# phoU, Phosphate-specific transport system accessory protein PhoU, Pseudomonas putida

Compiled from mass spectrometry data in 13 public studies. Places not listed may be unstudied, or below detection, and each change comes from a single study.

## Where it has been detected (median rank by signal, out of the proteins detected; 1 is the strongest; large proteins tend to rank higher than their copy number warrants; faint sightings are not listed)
  cultured cells	rank 1200 of 2000 (12 studies, middle half 1100 to 1300)

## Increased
  2-aminoethylphosphonate as sole phosphorus source vs low phosphate — membrane-enriched fraction of cultured Pseudomonas putida BIRD-1 ΔaepXVW mutant cells — 2.9x (n=3)
  isoprenol vs no isoprenol — Pseudomonas putida KT2440 strain HGL0496 cultured in M9 glucose medium — 1.8x (n=3)
  isoprenol vs no isoprenol — Pseudomonas putida KT2440 strain HGL0640 cultured in M9 glucose medium — 4.5x (n=3)

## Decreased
  CRISPRi PP_0368+PP_0528+PP_0812 vs control strain — Pseudomonas putida KT2440 CRISPRi strains engineered for isoprenol production — 2x (n=3)
  CRISPRi PP_0751+PP_4191 vs control strain — Pseudomonas putida KT2440 CRISPRi strains engineered for isoprenol production — 4.7x (n=3)
  CRISPRi PP_0812+PP_0813 vs control strain — Pseudomonas putida KT2440 CRISPRi strains engineered for isoprenol production — 1.9x (n=3)
  gacA E197K and fabB L77P double mutant vs parental strain, both grown in 100 mM acetate — genome-reduced Pseudomonas putida KT2440 SEM1.4 cells grown on acetate minimal medium — 1.9x (n=4)